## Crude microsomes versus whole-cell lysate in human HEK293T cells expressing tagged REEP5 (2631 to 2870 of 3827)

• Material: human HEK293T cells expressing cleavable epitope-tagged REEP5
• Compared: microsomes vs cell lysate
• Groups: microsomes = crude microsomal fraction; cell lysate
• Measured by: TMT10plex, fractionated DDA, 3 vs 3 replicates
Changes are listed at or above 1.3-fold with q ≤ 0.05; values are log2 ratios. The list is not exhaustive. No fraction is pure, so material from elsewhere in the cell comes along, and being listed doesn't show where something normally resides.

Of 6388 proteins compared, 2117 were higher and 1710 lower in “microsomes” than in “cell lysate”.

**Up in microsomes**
Kinesin-like protein KIF7 (KIF7): +0.9, 3/3 agree; Atlastin-1 (ATL1): +0.9, 3/3 agree; Extracellular sulfatase Sulf-2 (SULF2): +0.9, 3/3 agree; Protein sidekick-2 (SDK2): +0.9, 3/3 agree; Dol-P-Man:Man(5)GlcNAc(2)-PP-Dol alpha-1,3-mannosyltransferase (ALG3): +0.9, 3/3 agree; E3 ubiquitin-protein ligase RNF185 (RNF185): +0.9, 3/3 agree; ATP-dependent RNA helicase DDX55 (DDX55): +0.9, 3/3 agree; Lysophosphatidylcholine acyltransferase 2 (LPCAT2): +0.9, 3/3 agree; Phosphatidylinositol 4-phosphate 5-kinase type-1 alpha (PIP5K1A): +0.9, 3/3 agree; ERO1-like protein beta (ERO1B): +0.9, 3/3 agree; Nesprin-2 (SYNE2): +0.9, 3/3 agree; Uncharacterized protein NKAPD1 (NKAPD1): +0.9, 3/3 agree; Torsin-2A (TOR2A): +0.9, 3/3 agree; Coiled-coil domain-containing protein 14 (CCDC14): +0.9, 3/3 agree; Heterogeneous nuclear ribonucleoprotein R (HNRNPR): +0.9, 3/3 agree; Rho GTPase-activating protein 22 (ARHGAP22): +0.9, 3/3 agree; Sodium/potassium-transporting ATPase subunit beta-3 (ATP1B3): +0.9, 3/3 agree; Integrin alpha-4 (ITGA4): +0.9, 3/3 agree; Secretory carrier-associated membrane protein 4 (SCAMP4): +0.9, 3/3 agree; Metal transporter CNNM2 (CNNM2): +0.9, 3/3 agree; Etoposide-induced protein 2.4 homolog (EI24): +0.9, 3/3 agree; Progesterone-induced-blocking factor 1 (PIBF1): +0.9, 3/3 agree; Mitogen-activated protein kinase kinase kinase 1 (MAP3K1): +0.9, 3/3 agree; Integrin alpha-V (ITGAV): +0.9, 3/3 agree; Tectonic-2 (TCTN2): +0.9, 3/3 agree; Polypeptide N-acetylgalactosaminyltransferase 6 (GALNT6): +0.9, 3/3 agree; Sorting nexin-13 (SNX13): +0.9, 3/3 agree; TGF-beta receptor type-1 (TGFBR1): +0.9, 3/3 agree; Zinc fingers and homeoboxes protein 1 (ZHX1): +0.9, 3/3 agree.
Ataxin-2 (ATXN2): +0.9, 3/3 agree; Guanine nucleotide-binding protein G(o) subunit alpha (GNAO1): +0.9, 3/3 agree; Ribitol-5-phosphate xylosyltransferase 1 (RXYLT1): +0.9, 3/3 agree; Protein BUD31 homolog (BUD31): +0.9, 3/3 agree; Transmembrane and ubiquitin-like domain-containing protein 2 (TMUB2): +0.9, 3/3 agree; Splicing factor 3B subunit 4 (SF3B4): +0.9, 3/3 agree; Teneurin-3 (TENM3): +0.9, 3/3 agree; TATA box-binding protein-associated factor RNA polymerase I subunit A (TAF1A): +0.9, 3/3 agree; Motile sperm domain-containing protein 2 (MOSPD2): +0.9, 3/3 agree; Inactive glycosyltransferase 25 family member 3 (CERCAM): +0.9, 3/3 agree; Glycosaminoglycan xylosylkinase (FAM20B): +0.9, 3/3 agree; BLOC-1-related complex subunit 5 (BORCS5): +0.9, 3/3 agree; Transmembrane protein 205 (TMEM205): +0.9, 3/3 agree; E3 ubiquitin-protein ligase UBR5 (UBR5): +0.9, 3/3 agree; Semaphorin-4D (SEMA4D): +0.9, 3/3 agree; Beta-soluble NSF attachment protein (NAPB): +0.9, 3/3 agree; Torsin-1B (TOR1B): +0.9, 3/3 agree; Laminin subunit alpha-3 (LAMA3): +0.9, 3/3 agree; Vascular endothelial growth factor receptor 1 (FLT1): +0.9, 3/3 agree; Receptor tyrosine-protein kinase erbB-2 (ERBB2): +0.9, 3/3 agree; Zinc finger protein 70 (ZNF70): +0.9, 3/3 agree; U2 small nuclear ribonucleoprotein B'' (SNRPB2): +0.9, 3/3 agree; Zinc finger CCCH domain-containing protein 10 (ZC3H10): +0.9, 3/3 agree; Serine palmitoyltransferase 1 (SPTLC1): +0.9, 3/3 agree; SAYSvFN domain-containing protein 1 (SAYSD1): +0.9, 3/3 agree; CD109 antigen (CD109): +0.9, 3/3 agree; Spindle and centriole-associated protein 1 (SPICE1): +0.9, 3/3 agree; Microfibrillar-associated protein 3-like (MFAP3L): +0.9, 3/3 agree; Unconventional myosin-Ie (MYO1E): +0.9, 3/3 agree.
Sphingolipid delta(4)-desaturase DES1 (DEGS1): +0.9, 3/3 agree; Centriolar satellite-associated tubulin polyglutamylase complex regulator 1 (CSTPP1): +0.9, 3/3 agree; Heterogeneous nuclear ribonucleoprotein A1 (HNRNPA1): +0.9, 3/3 agree; U3 small nucleolar RNA-associated protein 18 homolog (UTP18): +0.9, 3/3 agree; CD276 antigen (CD276): +0.9, 3/3 agree; Stomatin (STOM): +0.9, 3/3 agree; Zinc finger and SCAN domain-containing protein 25 (ZSCAN25): +0.9, 3/3 agree; Peroxisomal membrane protein PMP34 (SLC25A17): +0.9, 3/3 agree; NEDD4-like E3 ubiquitin-protein ligase WWP1 (WWP1): +0.9, 3/3 agree; Chondroitin sulfate synthase 1 (CHSY1): +0.9, 3/3 agree; Rho-related BTB domain-containing protein 3 (RHOBTB3): +0.9, 3/3 agree; Constitutive coactivator of PPAR-gamma-like protein 1 (FAM120A): +0.9, 3/3 agree; Zinc finger protein 195 (ZNF195): +0.9, 3/3 agree; Protocadherin-9 (PCDH9): +0.9, 3/3 agree; Aldehyde dehydrogenase family 16 member A1 (ALDH16A1): +0.9, 3/3 agree; Ribosome biogenesis protein WDR12 (WDR12): +0.9, 3/3 agree; IQ domain-containing protein E (IQCE): +0.9, 3/3 agree; Zinc finger protein 354A (ZNF354A): +0.9, 3/3 agree; Aldo-keto reductase family 1 member A1 (AKR1A1): +0.9, 3/3 agree; RNA 3'-terminal phosphate cyclase-like protein (RCL1): +0.9, 3/3 agree; Rho GTPase-activating protein 1 (ARHGAP1): +0.9, 3/3 agree; Bifunctional heparan sulfate N-deacetylase/N-sulfotransferase 2 (NDST2): +0.9, 3/3 agree; Derlin-2 (DERL2): +0.9, 3/3 agree; Bromodomain adjacent to zinc finger domain protein 2A (BAZ2A): +0.9, 3/3 agree; Ras-related protein Rab-20 (RAB20): +0.9, 3/3 agree; Lysosomal acid glucosylceramidase (GBA1): +0.9, 3/3 agree; Protein angel homolog 1 (ANGEL1): +0.9, 3/3 agree; Protein PML (PML): +0.9, 3/3 agree; Reticulophagy regulator 2 (RETREG2): +0.9, 3/3 agree.
FYVE and coiled-coil domain-containing protein 1 (FYCO1): +0.9, 3/3 agree; Rho GTPase-activating protein 7 (DLC1): +0.9, 3/3 agree; Receptor-type tyrosine-protein phosphatase kappa (PTPRK): +0.9, 3/3 agree; Squalene synthase (FDFT1): +0.9, 3/3 agree; Nidogen-2 (NID2): +0.9, 3/3 agree; Ubiquitin carboxyl-terminal hydrolase 36 (USP36): +0.9, 3/3 agree; CAAX prenyl protease 2 (RCE1): +0.9, 3/3 agree; Zinc finger protein with KRAB and SCAN domains 1 (ZKSCAN1): +0.9, 3/3 agree; Probable ATP-dependent RNA helicase DDX47 (DDX47): +0.9, 3/3 agree; Proteasome subunit beta type-7 (PSMB7): +0.9, 3/3 agree; Epidermal growth factor receptor (EGFR): +0.9, 3/3 agree; Intermembrane lipid transfer protein VPS13D (VPS13D): +0.9, 3/3 agree; Xylulose kinase (XYLB): +0.9, 3/3 agree; Dynactin subunit 5 (DCTN5): +0.9, 3/3 agree; Sodium/potassium-transporting ATPase subunit beta-1 (ATP1B1): +0.9, 3/3 agree; Protein GOLM2 (GOLM2): +0.9, 3/3 agree; E3 ubiquitin-protein ligase TRIM32 (TRIM32): +0.9, 3/3 agree; Ephrin type-B receptor 2 (EPHB2): +0.9, 3/3 agree; Lysosome-associated membrane glycoprotein 1 (LAMP1): +0.8, 3/3 agree; Kelch-like protein 9 (KLHL9): +0.8, 3/3 agree; Insulin-like growth factor 1 receptor (IGF1R): +0.8, 3/3 agree; Zinc finger protein 48 (ZNF48): +0.8, 3/3 agree; Zinc finger and BTB domain-containing protein 24 (ZBTB24): +0.8, 3/3 agree; Structure-specific endonuclease subunit MUS81 (MUS81): +0.8, 3/3 agree; Peptide chain release factor 1-like, mitochondrial (MTRF1L): +0.8, 3/3 agree; Beta-galactosidase-1-like protein 2 (GLB1L2): +0.8, 3/3 agree; Leucine-rich repeat transmembrane protein FLRT3 (FLRT3): +0.8, 3/3 agree; Tripeptidyl-peptidase 2 (TPP2): +0.8, 3/3 agree; Semaphorin-4F (SEMA4F): +0.8, 3/3 agree.
Zinc finger protein 624 (ZNF624): +0.8, 3/3 agree; GDP-fucose protein O-fucosyltransferase 1 (POFUT1): +0.8, 3/3 agree; Solute carrier family 12 member 9 (SLC12A9): +0.8, 3/3 agree; Centriolar coiled-coil protein of 110 kDa (CCP110): +0.8, 3/3 agree.

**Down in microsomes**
Bis(5'-nucleosyl)-tetraphosphatase [asymmetrical] (NUDT2): -0.5, 3/3 agree; Arf-GAP with GTPase, ANK repeat and PH domain-containing protein 3 (AGAP3): -0.5, 3/3 agree; Lysine-specific demethylase 2B (KDM2B): -0.5, 3/3 agree; Peptidyl-prolyl cis-trans isomerase A (PPIA): -0.5, 3/3 agree; tRNA-dihydrouridine(16/17) synthase [NAD(P)(+)]-like (DUS1L): -0.5, 3/3 agree; snRNA-activating protein complex subunit 1 (SNAPC1): -0.5, 3/3 agree; Dual specificity mitogen-activated protein kinase kinase 6 (MAP2K6): -0.5, 3/3 agree; Probable phosphoglycerate mutase 4 (PGAM4): -0.5, 3/3 agree; Centrosomal protein of 83 kDa (CEP83): -0.5, 3/3 agree; TBC1 domain family member 2B (TBC1D2B): -0.5, 3/3 agree; Mini-chromosome maintenance complex-binding protein (MCMBP): -0.5, 3/3 agree; Nucleosome assembly protein 1-like 4 (NAP1L4): -0.5, 3/3 agree; Ras-specific guanine nucleotide-releasing factor RalGPS2 (RALGPS2): -0.5, 3/3 agree; Ubiquitin carboxyl-terminal hydrolase isozyme L1 (UCHL1): -0.5, 3/3 agree; Mitotic checkpoint protein BUB3 (BUB3): -0.5, 3/3 agree; Zinc-regulated GTPase metalloprotein activator 1F (ZNG1F): -0.5, 3/3 agree; Ubiquitin-like modifier-activating enzyme 1 (UBA1): -0.5, 3/3 agree; ATP-dependent RNA helicase DHX29 (DHX29): -0.5, 3/3 agree; Phosphoacetylglucosamine mutase (PGM3): -0.5, 3/3 agree; WASH complex subunit 2C (WASHC2C): -0.5, 3/3 agree; Poly [ADP-ribose] polymerase 1 (PARP1): -0.5, 3/3 agree.
Cytoplasmic 60S subunit biogenesis factor ZNF622 (ZNF622): -0.5, 3/3 agree; Membrane-associated guanylate kinase, WW and PDZ domain-containing protein 1 (MAGI1): -0.5, 3/3 agree; Hepatocyte growth factor-regulated tyrosine kinase substrate (HGS): -0.5, 3/3 agree; Twinfilin-2 (TWF2): -0.5, 3/3 agree; Programmed cell death protein 10 (PDCD10): -0.5, 3/3 agree; Protein FAM117B (FAM117B): -0.5, 3/3 agree; Adenylosuccinate lyase (ADSL): -0.5, 3/3 agree; 3'(2'),5'-bisphosphate nucleotidase 1 (BPNT1): -0.5, 3/3 agree; CCA tRNA nucleotidyltransferase 1, mitochondrial (TRNT1): -0.5, 3/3 agree; Ubiquitin-like-conjugating enzyme ATG3 (ATG3): -0.5, 3/3 agree; Adenosine kinase (ADK): -0.5, 3/3 agree; Cytosolic iron-sulfur assembly component 2B (CIAO2B): -0.5, 3/3 agree; Ankyrin repeat domain-containing protein 17 (ANKRD17): -0.5, 3/3 agree; Coronin-1C (CORO1C): -0.5, 3/3 agree; Nucleoside diphosphate kinase A (NME1): -0.5, 3/3 agree; Exportin-7 (XPO7): -0.5, 3/3 agree; Ubiquitin-conjugating enzyme E2 A (UBE2A): -0.5, 3/3 agree; EH domain-containing protein 4 (EHD4): -0.5, 3/3 agree; Centrosomal protein kizuna (KIZ): -0.5, 3/3 agree; Cysteine--tRNA ligase, cytoplasmic (CARS1): -0.5, 3/3 agree; Conserved oligomeric Golgi complex subunit 4 (COG4): -0.5, 3/3 agree.
Protein cereblon (CRBN): -0.5, 3/3 agree; Deubiquitinating protein VCPIP1 (VCPIP1): -0.5, 3/3 agree; Chaperone Ric-8A (RIC8A): -0.5, 3/3 agree; Lysine-specific demethylase 3A (KDM3A): -0.5, 3/3 agree; Tyrosine-protein phosphatase non-receptor type 11 (PTPN11): -0.5, 3/3 agree; Activated RNA polymerase II transcriptional coactivator p15 (SUB1): -0.5, 3/3 agree; Replication factor C subunit 2 (RFC2): -0.5, 3/3 agree; Large ribosomal subunit protein mL65 (MRPS30): -0.5, 3/3 agree; tRNA (32-2'-O)-methyltransferase regulator THADA (THADA): -0.5, 3/3 agree; E3 ubiquitin-protein ligase RNF123 (RNF123): -0.5, 3/3 agree; Angiomotin-like protein 1 (AMOTL1): -0.5, 3/3 agree; CDKN2A-interacting protein (CDKN2AIP): -0.5, 3/3 agree; Nuclear exosome regulator NRDE2 (NRDE2): -0.5, 3/3 agree; Rap1 GTPase-GDP dissociation stimulator 1 (RAP1GDS1): -0.5, 3/3 agree; Arsenite methyltransferase (AS3MT): -0.5, 3/3 agree; TBC1 domain family member 9B (TBC1D9B): -0.5, 3/3 agree; Ena/VASP-like protein (EVL): -0.5, 3/3 agree; Putative protein-lysine deacylase ABHD14B (ABHD14B): -0.5, 3/3 agree; N-lysine methyltransferase SMYD2 (SMYD2): -0.5, 3/3 agree; Cofilin-2 (CFL2): -0.5, 3/3 agree; Cullin-4B (CUL4B): -0.5, 3/3 agree.
Kinesin-like protein KIF1A (KIF1A): -0.5, 3/3 agree; Katanin p60 ATPase-containing subunit A-like 1 (KATNAL1): -0.5, 3/3 agree; SLIT-ROBO Rho GTPase-activating protein 2 (SRGAP2): -0.5, 3/3 agree; Cleavage stimulation factor subunit 1 (CSTF1): -0.5, 3/3 agree; Ketosamine-3-kinase (FN3KRP): -0.5, 3/3 agree; Cleavage stimulation factor subunit 2 (CSTF2): -0.5, 3/3 agree; Cytoplasmic phosphatidylinositol transfer protein 1 (PITPNC1): -0.5, 3/3 agree; Protein-lysine N-methyltransferase SMYD4 (SMYD4): -0.5, 3/3 agree; Breakpoint cluster region protein (BCR): -0.5, 3/3 agree; Phosphopentomutase (PGM2): -0.5, 3/3 agree; Proto-oncogene c-Rel (REL): -0.5, 3/3 agree; Programmed cell death protein 6 (PDCD6): -0.5, 3/3 agree; Malate dehydrogenase, cytoplasmic (MDH1): -0.5, 3/3 agree; SH2 domain-containing protein 4A (SH2D4A): -0.5, 3/3 agree; Endophilin-B2 (SH3GLB2): -0.5, 3/3 agree; Splicing factor, suppressor of white-apricot homolog (SFSWAP): -0.5, 3/3 agree; Transducin-like enhancer protein 3 (TLE3): -0.5, 3/3 agree; GMP reductase 2 (GMPR2): -0.5, 3/3 agree; SAM and SH3 domain-containing protein 1 (SASH1): -0.5, 3/3 agree; Kinesin-1 heavy chain (KIF5B): -0.5, 3/3 agree; Ankyrin repeat and KH domain-containing protein 1 (ANKHD1): -0.5, 3/3 agree.
Pleckstrin homology domain-containing family A member 3 (PLEKHA3): -0.5, 3/3 agree; Diphosphomevalonate decarboxylase (MVD): -0.5, 3/3 agree; NADH dehydrogenase [ubiquinone] 1 beta subcomplex subunit 10 (NDUFB10): -0.5, 3/3 agree; Phosphatidylinositol 3,4,5-trisphosphate 5-phosphatase 2 (INPPL1): -0.5, 3/3 agree; Arfaptin-2 (ARFIP2): -0.5, 3/3 agree; Large ribosomal subunit protein uL15m (MRPL15): -0.5, 3/3 agree; Fibroblast growth factor receptor 2 (FGFR2): -0.5, 3/3 agree; STAM-binding protein (STAMBP): -0.5, 3/3 agree; UPF0489 protein C5orf22 (C5orf22): -0.5, 3/3 agree; Cyclin-dependent kinase 5 (CDK5): -0.5, 3/3 agree; 2-5A-dependent ribonuclease (RNASEL): -0.5, 3/3 agree; Testin (TES): -0.5, 3/3 agree; Cyclin-G-associated kinase (GAK): -0.5, 3/3 agree; Atypical kinase COQ8B, mitochondrial (COQ8B): -0.5, 3/3 agree; Signal recognition particle subunit SRP54 (SRP54): -0.5, 3/3 agree; Epidermal growth factor receptor kinase substrate 8 (EPS8): -0.5, 3/3 agree; Dual specificity mitogen-activated protein kinase kinase 1 (MAP2K1): -0.5, 3/3 agree; E3 ubiquitin-protein ligase TRIM65 (TRIM65): -0.5, 3/3 agree; Pyruvate kinase PKM (PKM): -0.5, 3/3 agree; HAUS augmin-like complex subunit 7 (HAUS7): -0.5, 3/3 agree; Ras-responsive element-binding protein 1 (RREB1): -0.5, 3/3 agree.
Protein phosphatase 1 regulatory subunit 12C (PPP1R12C): -0.5, 3/3 agree; SLIT-ROBO Rho GTPase-activating protein 3 (SRGAP3): -0.5, 3/3 agree; Synaptojanin-1 (SYNJ1): -0.5, 3/3 agree; Prolyl 3-hydroxylase OGFOD1 (OGFOD1): -0.5, 3/3 agree; DNA ligase 1 (LIG1): -0.5, 3/3 agree; Chromosome transmission fidelity protein 18 homolog (CHTF18): -0.5, 3/3 agree; Cap-specific mRNA (nucleoside-2'-O-)-methyltransferase 1 (CMTR1): -0.5, 3/3 agree; Rho GTPase-activating protein 12 (ARHGAP12): -0.5, 3/3 agree; BLOC-2 complex member HPS5 (HPS5): -0.5, 3/3 agree; Cyclin-dependent kinase 4 (CDK4): -0.5, 3/3 agree; Septin-7 (SEPTIN7): -0.5, 3/3 agree; Engulfment and cell motility protein 2 (ELMO2): -0.5, 3/3 agree; RNA polymerase-associated protein CTR9 homolog (CTR9): -0.5, 3/3 agree; Elongin-B (ELOB): -0.5, 3/3 agree; Protein FAM50A (FAM50A): -0.5, 3/3 agree.